# LD36051p (CG10057) in Drosophila melanogaster [Q9VBX4]

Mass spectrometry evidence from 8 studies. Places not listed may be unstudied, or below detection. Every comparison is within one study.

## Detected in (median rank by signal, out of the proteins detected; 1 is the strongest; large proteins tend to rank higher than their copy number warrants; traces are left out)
S2R+ cells: rank 2500 of 4200 (1 study)
testis: rank 3100 of 5700 (1 study)
prepupa: rank 3700 of 6900 (1 study)
larva: rank 3400 of 5000 (1 study)
head: rank 3500 of 5300 (3 studies, 2400 to 3600)

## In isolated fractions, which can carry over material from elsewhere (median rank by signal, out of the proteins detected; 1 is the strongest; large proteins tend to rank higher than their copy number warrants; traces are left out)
embryo, nucleus: rank 1000 of 3600 (1 study)

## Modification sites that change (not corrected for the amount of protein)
K413 SUMOylation (diGly remnant on lysine) (Q9VBX4): ovaries of adult Drosophila melanogaster, Ni-affinity purified and K-GG enriched; 6xHis-SUMO-TR pull-down vs wild-type control pull-down: quantified only in His-SUMO (n=3)
K431 SUMOylation (diGly remnant on lysine) (Q9VBX4): ovaries of adult Drosophila melanogaster, Ni-affinity purified and K-GG enriched; 6xHis-SUMO-TR pull-down vs wild-type control pull-down: quantified only in His-SUMO (n=3)
K949 SUMOylation (diGly remnant on lysine) (Q9VBX4): ovaries of adult Drosophila melanogaster, Ni-affinity purified and K-GG enriched; 6xHis-SUMO-TR pull-down vs wild-type control pull-down: quantified only in His-SUMO (n=3)
K982 SUMOylation (diGly remnant on lysine) (Q9VBX4): ovaries of adult Drosophila melanogaster, Ni-affinity purified and K-GG enriched; 6xHis-SUMO-TR pull-down vs wild-type control pull-down: quantified only in His-SUMO (n=3)